== Plekho2 (Pleckstrin homology domain-containing family O member 2) in Mus musculus ==

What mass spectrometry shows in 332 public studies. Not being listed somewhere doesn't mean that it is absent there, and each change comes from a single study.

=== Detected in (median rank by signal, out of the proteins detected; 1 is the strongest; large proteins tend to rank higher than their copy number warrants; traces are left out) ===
* liver sinusoidal endothelial cells | no. 430 of 6500 (1 study)
* dorsal root ganglion macrophages | no. 340 of 1900 (1 study)
* Hoxb8-derived macrophages | no. 570 of 5100 (2 studies, 490 to 660)
* bone marrow-derived macrophages | no. 560 of 3600 (13 studies, middle half 450 to 920)
* RAW264.7 cells (Mus musculus with Streptococcus suis) | no. 500 of 2800 (1 study)
* mast cells | no. 800 of 6600 (1 study)
* macrophages | no. 790 of 5500 (2 studies, 600 to 990)
* peritoneal exudate cells | no. 750 of 4700 (1 study)
* peritoneal macrophages | no. 960 of 6800 (1 study)
* bone marrow-derived macrophages (Mus musculus with Mycobacterium avium) | no. 550 of 2100 (1 study)
* liver endothelial cells | no. 770 of 4100 (1 study)
* osteoclasts | no. 730 of 3400 (1 study)
* J774A.1 cells | no. 980 of 5900 (1 study)
* preosteoclasts | no. 960 of 5600 (1 study)
* peritoneal mast cells | no. 920 of 4700 (1 study)
* RAW264.7 cells | no. 940 of 4900 (5 studies, 460 to 1900)
* Renca cells | no. 430 of 920 (1 study)
* gonadal white adipocytes | no. 1200 of 7600 (1 study)
* cultured microglia | no. 1200 of 7000 (1 study)
* bone marrow neutrophils | no. 910 of 4000 (3 studies, 710 to 1200)
* immortalized bone marrow-derived macrophages | no. 940 of 3900 (4 studies, 770 to 1100)
* podocytes | no. 1300 of 7400 (1 study)
* splenic red pulp macrophages | no. 1300 of 6400 (1 study)
* lung neutrophils | no. 990 of 4000 (2 studies, 830 to 1200)
* bone marrow-derived dendritic cells | no. 900 of 2900 (2 studies, 790 to 1000)
* spinal cord macrophages | no. 1600 of 8400 (1 study)
* spleen | no. 1400 of 6600 (11 studies, middle half 930 to 1700)
* bone marrow monocytes | no. 1100 of 4100 (1 study)
* kidney abscess (Mus musculus with Staphylococcus aureus) | no. 820 of 2100 (1 study)
* tenocytes | no. 1400 of 6200 (1 study)
* bone marrow-derived dendritic cells (Mus musculus with Murine coronavirus) | no. 920 of 2600 (1 study)
* MutuDC cells | no. 1500 of 6400 (1 study)
* BV-2 cells | no. 1500 of 6200 (3 studies, 1000 to 1800)
* skin fibroblasts | no. 1400 of 5400 (1 study)
* bone marrow | no. 1500 of 6200 (3 studies, 1200 to 2000)
* BMA3.1A7 cells | no. 1400 of 5500 (1 study)
* thoracic aorta | no. 1700 of 7900 (1 study)
* γδT17 cells | no. 1500 of 6100 (1 study)
* synovial fluid | no. 870 of 2000 (1 study)
* kidney tubules | no. 1500 of 5600 (1 study)
* aortic arch | no. 830 of 1700 (1 study)
* natural killer cells | no. 1400 of 4600 (2 studies)
* abscess interface (Mus musculus with Staphylococcus aureus) | no. 950 of 2200 (1 study)
* IMG microglial cells | no. 1800 of 7700 (2 studies, 1700 to 2000)
* blood basophils | no. 1300 of 3700 (1 study)
* muscle | no. 1300 of 3500 (1 study)
* immortalized macrophages | no. 1300 of 3400 (2 studies, 500 to 2100)
* glomeruli | no. 2200 of 9700 (1 study)
* aorta | no. 1400 of 4000 (4 studies, 1200 to 2600)
* femur | no. 1800 of 6200 (1 study)
* pulmonary artery smooth muscle cells | no. 1100 of 2200 (1 study)
* fibroblasts | no. 2000 of 7900 (1 study)
* Hoxb8-derived neutrophils | no. 1400 of 3900 (1 study)
* blood myeloid cells | no. 1800 of 6000 (1 study)
* AML cells | no. 1800 of 5600 (1 study)
* tendon | no. 1400 of 3600 (1 study)
* subcutaneous white adipose tissue | no. 1900 of 6100 (3 studies, 1700 to 2500)
* cytotoxic T cells | no. 1900 of 6600 (5 studies, 1700 to 2600)
* pelvis | no. 1900 of 6100 (1 study)
* Th2 cells | no. 2100 of 7200 (2 studies, 2000 to 2200)
* cecal submucosal edema | no. 1100 of 2100 (1 study)
* B cells | no. 2100 of 6800 (2 studies, 1700 to 2400)
* alveolar macrophages | no. 1600 of 4000 (1 study)
* forearm bone | no. 2000 of 6400 (1 study)
* kidney glomerulus | no. 2400 of 8800 (1 study)
* bEnd.3 cells | no. 1900 of 5300 (2 studies, 1800 to 2000)
* spleen B cells | no. 2000 of 5900 (2 studies, 1900 to 2100)
* thymus | no. 2300 of 7900 (2 studies, 1700 to 3000)
* sciatic nerve | no. 2200 of 6700 (4 studies, 2000 to 2700)
* lung fibroblasts | no. 2200 of 7100 (1 study)
* colon | no. 2100 of 6100 (6 studies, 1400 to 5300)
* NIH-3T3 cells | no. 2000 of 5700 (5 studies, 1700 to 3700)
* epididymal white adipose tissue | no. 2000 of 5500 (4 studies, 1800 to 3900)
* leukemia stem cells | no. 2100 of 6100 (2 studies, 730 to 3500)
* bone marrow inflammatory monocytes | no. 2300 of 6700 (1 study)
* marginal zone B cells | no. 2000 of 4900 (1 study)
* splenic marginal zone B cells | no. 2000 of 4900 (1 study)
* lineage-negative bone marrow cells | no. 1800 of 4000 (1 study)
* Th17 cells | no. 2200 of 6000 (1 study)
* gonadal adipose tissue | no. 2300 of 6400 (1 study)
* CD8+ T cells | no. 2400 of 6600 (11 studies, middle half 2100 to 3500)
* lung | no. 2300 of 6000 (16 studies, middle half 1900 to 2600)
* testis | no. 2400 of 6600 (6 studies, 2100 to 3700)
* visceral adipose tissue | no. 2400 of 6300 (2 studies, 2000 to 2900)
* embryonic fibroblasts | no. 2300 of 5500 (23 studies, middle half 1800 to 2700)
* iKras PDAC cells | no. 2200 of 5100 (1 study)
* lung tumor | no. 2300 of 5500 (1 study)
* T cells | no. 2400 of 6100 (3 studies, 1600 to 3400)
* activated B cells | no. 2700 of 7800 (2 studies, 2500 to 3000)
* mesangial cells | no. 1900 of 3500 (1 study)
* astrocytes | no. 2600 of 6800 (2 studies, 2600 to 2700)
* CLU177 cells | no. 2000 of 4100 (1 study)
* naive CD4+ T cells | no. 2100 of 4200 (2 studies, 1900 to 2200)
* glomerulus | no. 2500 of 6200 (4 studies, 2200 to 4400)
* retina | no. 2400 of 5300 (6 studies, 1000 to 4000)
* glomerular endothelial cells | no. 2100 of 4000 (1 study)
* liver-recruited macrophages | no. 2300 of 4600 (1 study)
* cerebellum | no. 2700 of 6300 (6 studies, 1600 to 4300)
* C2C12 cells | no. 2900 of 7200 (1 study)
* jejunum | no. 3000 of 7600 (2 studies, 2200 to 3800)
* ovary | no. 2900 of 6900 (2 studies, 2300 to 3400)
* calvarial osteoblasts | no. 2400 of 4800 (1 study)
* mammary xenograft tumor (Homo sapiens with Mus musculus) | no. 3100 of 8100 (1 study)
* LLC cells | no. 2600 of 5500 (1 study)
* CD4+ T cells | no. 2900 of 7100 (7 studies, 2400 to 3800)
* intestine | no. 3000 of 7600 (3 studies, 2900 to 4300)
* naive CD8+ T cells | no. 2400 of 4700 (2 studies, 2200 to 2500)
* pericytes | no. 2500 of 5000 (1 study)
* preMegE bone marrow progenitors | no. 2300 of 4200 (1 study)
* paw skin | no. 3000 of 6900 (2 studies)
* cecum | no. 2400 of 4200 (1 study)
* large intestine | no. 3100 of 7300 (1 study)
* pancreatic cancer cells | no. 3100 of 7100 (1 study)
* skeletal muscle | no. 3000 of 6500 (3 studies, 2000 to 4500)
* activated CD4+ T cells | no. 2500 of 4400 (1 study)
* small intestine | no. 2700 of 5200 (1 study)
* hematopoietic progenitor cells | no. 3100 of 6600 (1 study)
* subcutaneous adipose tissue | no. 3000 of 6200 (2 studies, 2400 to 3600)
* skin | no. 2900 of 5500 (2 studies, 1700 to 4000)
* calvaria | no. 2600 of 4600 (1 study)
* brown adipose tissue | no. 3000 of 6000 (3 studies, 2300 to 3900)
* microglia | no. 3100 of 6300 (7 studies, 1500 to 4200)
* heart | no. 2800 of 4900 (7 studies, 1600 to 4100)
* neuroblastoma tumor | no. 3700 of 8200 (2 studies, 3100 to 4200)
* liver | no. 3200 of 6400 (27 studies, middle half 2900 to 4000)
* stomach | no. 3600 of 7700 (3 studies, 2800 to 5200)
* cortex | no. 3400 of 6700 (1 study)
* right atrium | no. 3100 of 5500 (2 studies)
* preCFU-E bone marrow progenitors | no. 2800 of 4400 (1 study)
* GT1-7 cells | no. 2600 of 3700 (1 study)
* colon epithelial cells | no. 2900 of 4700 (1 study)
* midbrain | no. 3000 of 5100 (1 study)
* T-cell blasts | no. 2800 of 4100 (1 study)
* spinal cord stem cell cultures | no. 3800 of 7700 (1 study)
* dorsal root ganglion | no. 4100 of 8800 (2 studies, 3400 to 4800)
* right ventricle | no. 3100 of 5100 (1 study)
* MH22a cells | no. 3500 of 6300 (1 study)
* left atrium | no. 3300 of 5500 (1 study)
* diaphragm | no. 3500 of 6100 (1 study)
* muscle stem cells | no. 3700 of 6900 (1 study)
* left ventricle | no. 3100 of 4900 (1 study)
* cerebral cortex | no. 3700 of 6800 (3 studies, 3600 to 4700)
* embryo head | no. 3900 of 7400 (1 study)
* cortical astrocytes | no. 3700 of 6500 (1 study)
* activated splenocytes | no. 3200 of 5000 (1 study)
* small cell lung cancer cells | no. 3500 of 5700 (1 study)
* brain | no. 4000 of 7400 (11 studies, middle half 2400 to 4600)
* Hoxb8 progenitor cells | no. 3200 of 4800 (1 study)
* neural retina | no. 3700 of 6200 (2 studies, 2900 to 4500)
* blood progenitor cells | no. 4300 of 8300 (1 study)
* kidney | no. 3900 of 6600 (8 studies, middle half 3500 to 4300)
* hippocampus | no. 4000 of 7200 (4 studies, 2700 to 5300)
* N9 microglia | no. 3800 of 6300 (1 study)
* ML-1 cells | no. 4000 of 7000 (1 study)
* lymph node T cells | no. 4000 of 7000 (1 study)
* heart left ventricle | no. 3500 of 5100 (1 study)
* Ba/F3 cells | no. 3800 of 5700 (1 study)
* ileum | no. 4000 of 6100 (1 study)
* cancer-associated fibroblasts | no. 3800 of 5500 (1 study)
* cardiomyocytes | no. 3900 of 5800 (2 studies, 3700 to 4100)
* adipose tissue | no. 4200 of 6500 (1 study)
* hypothalamus | no. 4200 of 6700 (2 studies, 4200 to 4300)
* striatum | no. 4400 of 7000 (2 studies, 3600 to 5200)
* spermatogonia | no. 4900 of 7300 (1 study)
* somites | no. 5200 of 7800 (1 study)
* Hepa 1-6 cells | no. 5300 of 7800 (1 study)
* thalamus | no. 5800 of 8800 (1 study)
* hepatoma cells | no. 5900 of 8600 (1 study)

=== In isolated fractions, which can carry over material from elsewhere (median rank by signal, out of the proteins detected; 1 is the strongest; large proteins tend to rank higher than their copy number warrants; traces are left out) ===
* dermal microvascular endothelial cells, extracellular vesicles | no. 310 of 3300 (1 study)
* MH-S cells, extracellular vesicles | no. 450 of 4300 (1 study)
* bone marrow, cytoplasm | no. 660 of 7300 (1 study)
* brain endothelial cells, extracellular vesicles | no. 580 of 4900 (1 study)
* cytotoxic T cells, extracellular vesicles | no. 360 of 1500 (1 study)
* spleen, integral membranes | no. 540 of 2200 (1 study)
* T-cell blasts, T-cell immunological synaptosomes | no. 730 of 3300 (1 study)
* gonadal white adipocytes, culture medium | no. 1100 of 6900 (1 study)
* T-cell blasts, exosomes | no. 950 of 3500 (1 study)
* bone marrow, membranes | no. 2200 of 8500 (1 study)

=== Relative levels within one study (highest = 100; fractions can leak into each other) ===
* cultured microglia 100, BV-2 cells 41, microglia 10
* cerebellum 100, hippocampus 44, cerebral cortex 30
* spleen 100, bone marrow 63, subcutaneous white adipose tissue 61, lung 54, down to kidney 17

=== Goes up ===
* angiotensin II infusion vs saline — aorta segments of adult male Ldlr-/- mice — 1.7-fold (n=48)
* midostaurin (100 nM, 24 h) vs untreated — subcellular fractions of mouse Ba/F3 cells expressing FLT3-ITD in the juxtamembrane domain — 2.3-fold (n=3)
* Compound 27 Elovl1 inhibitor (5 days) vs vehicle — cytoplasmic fraction of bone marrow cells from INR leukemic mice co-cultured with bone marrow endothelial cells — 2-fold (n=3)
* high-fat diet vs normal chow diet — interscapular brown adipose tissue of mice — 1.6-fold (n=4)
* Emc3 knockout vs floxed control — brown adipose tissue of mice — 1.9-fold (n=3)
* DSS colitis day 10 vs healthy — decellularized extracellular matrix of colon from mice — 1.5-fold (n=5)
* treated vs untreated — distal colon of mice — 2.4-fold (n=8)
* 72 h of epiblast-like cell induction vs untreated — mouse embryonic stem cells (E14TG2a) differentiated towards epiblast-like cells — 1.9-fold (n=4)
* 8 weeks high-fat diet vs 8 weeks regular chow — epididymal visceral white adipose tissue of mice — 6.3-fold (n=5)
* 4 weeks high-fat diet then 4 weeks chow vs 8 weeks regular chow — epididymal visceral white adipose tissue of mice — 7.1-fold (n=5)
* day 4 neutrophils vs day 0 progenitors, control cells — neutrophils differentiated from mouse Hoxb8 cells for 4 days vs mouse Hoxb8 cell-derived progenitors, before differentiation — 4.3-fold (n=3)
* unilateral ureteral obstruction vs sham operation — kidney of adult mice — quantified only in UUO (n=5)
* liver-specific Uox knockout vs control — kidney of mice with hepatocyte-specific Uox deletion and control mice — 2.4-fold (n=6)
* CDAHFD vs regular chow — liver of mice — 1.6-fold (n=6)
* CCl4 vs olive oil control — liver of male C57BL/6 mice — 1.5-fold (n=3)
* advanced NASH (fibrotic) vs normal — liver of mice — 1.6-fold (n=8)
* fast food-mimicking diet vs low-fat diet, both at 22 °C for 24 weeks — liver of adult male mice — 2-fold (n=6)
* bleomycin (21 days) vs PBS, in wild type — lung of adult C57BL/6J mice — 1.3-fold (n=3)
* 32 °C vs 37 °C, both in 350 mOsm/l medium — quiescent primary lung fibroblasts from mice, grown to confluence in culture — 1.4-fold (n=2)
* IL-4 vs untreated — cultured primary mouse mast cells — 1.5-fold (n=4)
* bafilomycin A1 vs mock — MutuDC dendritic cell line from mouse — 1.7-fold (n=3)
* cerulein-induced acute pancreatitis vs sham — pancreas of mice — 2.4-fold (n=6)
* treated vs untreated — proximal colon of mice — 2.2-fold (n=8)
* Pkp2 conditional knockout vs control — right ventricle of mice — 1.6-fold (n=5)
* imiquimod with vehicle gel vs vehicle gel only — back skin of adult mice — 1.8-fold (n=6)
* smooth muscle-specific LRP1 knockout vs wild type — superior mesenteric artery of 14-week-old mice — 1.6-fold (n=4)

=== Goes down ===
* high-fat diet vs regular chow diet, 3 months — aorta of Ldlr-deficient mice — 5-fold (n=4)
* high-fat diet vs regular chow diet, 6 months — aorta of Ldlr-deficient mice — 3.1-fold (n=4)
* activated vs naive — primary B cells from mouse lymph nodes — 1.6-fold (n=3)
* anti-CD40 + IL-4 (40 h) vs naive — B cells purified from lymph nodes of adult C57BL/6 mice — 1.9-fold (n=3)
* anti-IgM (40 h) vs naive — B cells purified from lymph nodes of adult C57BL/6 mice — 2.4-fold (n=3)
* anti-IgM + anti-CD40 (40 h) vs naive — B cells purified from lymph nodes of adult C57BL/6 mice — 3.2-fold (n=3)
* anti-IgM + anti-CD40 + IL-4 (40 h) vs naive — B cells purified from lymph nodes of adult C57BL/6 mice — 3.2-fold (n=3)
* anti-IgM + IL-4 (40 h) vs naive — B cells purified from lymph nodes of adult C57BL/6 mice — 3.1-fold (n=3)
* CD3/CD28 stimulation for 48 h vs not stimulated, Foxk1 knockout — CD8+ T cells from wild-type mice — 2.5-fold (n=4)
* Kdm5b knockout pool vs wild type, both with LPS for 24 h — immortalized adult-derived mouse microglial (IMG) cells — 1.7-fold (n=3)
* NPLC0393 vs no NPLC0393, both with CCl4 — liver of male C57BL/6 mice — 1.4-fold (n=3)
* 4 weeks vs 1 week of age — liver of C57BL/6J mice — 1.7-fold (n=10)
* 24 h 2D culture of primary hepatocytes vs whole liver — primary hepatocytes isolated from liver of adult male C57BL/6NTac mice and 2D-cultured vs liver of adult male C57BL/6NTac mice — 5.7-fold (n=8)
* Mov10l1 conditional knockout vs littermate control — testes of adult mice — 1.6-fold (n=5)
* Stat3 S727 mutant vs wild type — in vitro differentiated Th17 T cells from mouse — 5.6-fold (n=4)

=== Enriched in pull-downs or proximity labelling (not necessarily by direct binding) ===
* astrocyte TurboID pull-down vs tdTomato control pull-down, both PBS-injected — streptavidin pull-downs of biotinylated proteins from cortex of adult mice with astrocyte-specific AAV expression — quantified only in TurboID PBS (n=3)
* astrocyte TurboID pull-down vs tdTomato control pull-down, both LPS-injected — streptavidin pull-downs of biotinylated proteins from cortex of adult mice with astrocyte-specific AAV expression — quantified only in TurboID LPS (n=3)

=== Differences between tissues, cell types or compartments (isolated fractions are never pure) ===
* CD11b-high vs CD11b-low precursors, both from control mice — Mus musculus bone marrow monocytes — 2.3-fold higher (n=4)
* kidney vs brain — Mus musculus — 1.4-fold lower (n=2)
* lung vs liver, ZT7 — Mus musculus nuclear extract — 6.9-fold higher (n=3)
* lung vs liver, ZT10 — Mus musculus nuclear extract — 3.9-fold higher (n=3)
* pDC vs cDC1 — Mus musculus — 3-fold lower (n=4)
* podocytes vs endothelial cells — Mus musculus — quantified only in endothelial (n=5)
* TIS vs parental cell lysate — Mus musculus T-cell blasts — 39-fold higher (n=3)
* exosomes vs parental cell lysate — Mus musculus T-cell blasts — 25-fold higher (n=3)
* TIS vs parental cell lysate — Mus musculus T-cell blasts — 42-fold higher (n=3)
* exosomes vs parental cell lysate — Mus musculus T-cell blasts — 16-fold higher (n=3)
* tendon vs central muscle — soleus muscle of mice, dissected into parts — quantified only in tendon (n=4)
* thymus vs spleen — Mus musculus — 2.8-fold lower (n=3)

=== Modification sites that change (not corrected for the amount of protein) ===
* S236 phosphorylation (Q8K124): dexamethasone vs untreated, both unstimulated — mouse 3T3-L1 adipocytes differentiated in culture — 4.1-fold higher (n=4)
* S238 phosphorylation (Q8K124): 450 mOsm/l medium vs 350 mOsm/l control, both at 37 °C — quiescent primary lung fibroblasts from mice, grown to confluence in culture — 1.3-fold higher (n=2)
* S238 phosphorylation (Q8K124): 32 °C vs 37 °C, both in 350 mOsm/l medium — quiescent primary lung fibroblasts from mice, grown to confluence in culture — 1.5-fold higher (n=2)
* S245 phosphorylation (Q8K124): JAK2 V617F vs wild-type JAK2, both untreated — mouse Ba/F3 pro-B cells expressing JAK2 — 2.5-fold higher (n=4)
* S261 phosphorylation (Q8K124): human ULK1 re-expression vs vector control, both starved in HBSS — ULK1/ULK2 double knockout mouse embryonic fibroblasts — 4.5-fold higher (n=5)
* S274 phosphorylation (Q8K124): human ULK1 re-expression vs vector control, both starved in HBSS — ULK1/ULK2 double knockout mouse embryonic fibroblasts — 7.4-fold higher (n=5)
* S279 phosphorylation (Q8K124): human ULK1 re-expression vs vector control, both starved in HBSS — ULK1/ULK2 double knockout mouse embryonic fibroblasts — 2.2-fold lower (n=5)
* S395 phosphorylation (Q8K124): BCNU and auranofin (2 h) vs untreated, both without insulin — 3T3-L1 adipocytes differentiated in culture from fibroblasts — 1.6-fold lower (n=4)
* S395 phosphorylation (Q8K124): insulin stimulation vs no insulin, both untreated — 3T3-L1 adipocytes differentiated in culture from fibroblasts — 1.6-fold lower (n=4)
* S395 phosphorylation (Q8K124): TNF vs untreated, both insulin-stimulated — mouse 3T3-L1 adipocytes differentiated in culture — 2.9-fold higher (n=4)
* S395 phosphorylation (Q8K124): TNF vs untreated, both unstimulated — mouse 3T3-L1 adipocytes differentiated in culture — 2.8-fold higher (n=4)
* S395 phosphorylation (Q8K124): JAK2 V617F vs wild-type JAK2, both untreated — mouse Ba/F3 pro-B cells expressing JAK2 — 1.9-fold lower (n=4)
* S395 phosphorylation (Q8K124): EPO vs untreated, wild-type JAK2 — mouse Ba/F3 pro-B cells expressing JAK2 — 1.8-fold lower (n=4)
* S395 phosphorylation (Q8K124): ruxolitinib and EPO vs EPO alone, wild-type JAK2 — mouse Ba/F3 pro-B cells expressing JAK2 — 1.6-fold higher (n=4)
* S395 phosphorylation (Q8K124): HBSS starvation (1 h) vs fed DMEM, in ULK1-re-expressing cells — ULK1/ULK2 double knockout mouse embryonic fibroblasts — 1.6-fold higher (n=5)
* S395 phosphorylation (Q8K124): 30 min of epiblast-like cell induction vs untreated — mouse embryonic stem cells (E14TG2a) differentiated towards epiblast-like cells — 6.7-fold lower (n=4)
* S395 phosphorylation (Q8K124): 72 h of epiblast-like cell induction vs untreated — mouse embryonic stem cells (E14TG2a) differentiated towards epiblast-like cells — 5.5-fold lower (n=4)
* S395 phosphorylation (Q8K124): 450 mOsm/l medium vs 350 mOsm/l control, both at 37 °C — quiescent primary lung fibroblasts from mice, grown to confluence in culture — 1.5-fold higher (n=2)
* S395 phosphorylation (Q8K124): day 3 vs day 1 after plating, wild-type Erk1 — mouse NIH3T3 cell clones stably expressing human Erk1 — 2.1-fold lower (n=3)
* S403 phosphorylation (Q8K124): dexamethasone vs untreated, both insulin-stimulated — mouse 3T3-L1 adipocytes differentiated in culture — 1.6-fold lower (n=4)
* S403 phosphorylation (Q8K124): TNF vs untreated, both insulin-stimulated — mouse 3T3-L1 adipocytes differentiated in culture — 3.3-fold higher (n=4)
* S403 phosphorylation (Q8K124): TNF vs untreated, both unstimulated — mouse 3T3-L1 adipocytes differentiated in culture — 3.1-fold higher (n=4)
* S403 phosphorylation (Q8K124): EPO vs untreated, wild-type JAK2 — mouse Ba/F3 pro-B cells expressing JAK2 — 1.8-fold lower (n=4)
* S403 phosphorylation (Q8K124): ruxolitinib and EPO vs EPO alone, wild-type JAK2 — mouse Ba/F3 pro-B cells expressing JAK2 — 1.7-fold higher (n=4)
* S403 phosphorylation (Q8K124): 450 mOsm/l medium vs 350 mOsm/l control, both at 37 °C — quiescent primary lung fibroblasts from mice, grown to confluence in culture — 1.4-fold lower (n=2)
* S403 phosphorylation (Q8K124): 32 °C vs 37 °C, both in 350 mOsm/l medium — quiescent primary lung fibroblasts from mice, grown to confluence in culture — 1.6-fold higher (n=2)
* S403 phosphorylation (Q8K124): day 3 vs day 1 after plating, Erk1 R84H — mouse NIH3T3 cell clones stably expressing human Erk1 — 5.8-fold lower (n=3)
* S403 phosphorylation (Q8K124): day 3 vs day 1 after plating, Erk1 R84S — mouse NIH3T3 cell clones stably expressing human Erk1 — 6.5-fold lower (n=3)
* T233 phosphorylation (Q8K124): chronic insulin vs untreated, both insulin-stimulated — mouse 3T3-L1 adipocytes differentiated in culture — 1.9-fold higher (n=4)
* T233 phosphorylation (Q8K124): TNF vs untreated, both insulin-stimulated — mouse 3T3-L1 adipocytes differentiated in culture — 4.3-fold higher (n=4)
* T233 phosphorylation (Q8K124): TNF vs untreated, both unstimulated — mouse 3T3-L1 adipocytes differentiated in culture — 4.5-fold higher (n=4)
* T233 phosphorylation (Q8K124): 32 °C vs 37 °C, both in 350 mOsm/l medium — quiescent primary lung fibroblasts from mice, grown to confluence in culture — 1.7-fold higher (n=2)
* T296 phosphorylation (Q8K124): TNF vs untreated, both unstimulated — mouse 3T3-L1 adipocytes differentiated in culture — 4.7-fold higher (n=4)
* T296 phosphorylation (Q8K124): JAK2 V617F vs wild-type JAK2, both untreated — mouse Ba/F3 pro-B cells expressing JAK2 — quantified only in WT untreated (n=4)
* T296 phosphorylation (Q8K124): EPO vs untreated, wild-type JAK2 — mouse Ba/F3 pro-B cells expressing JAK2 — quantified only in WT untreated (n=4)
* T296 phosphorylation (Q8K124): 32 °C vs 37 °C, both in 350 mOsm/l medium — quiescent primary lung fibroblasts from mice, grown to confluence in culture — 2.8-fold higher (n=2)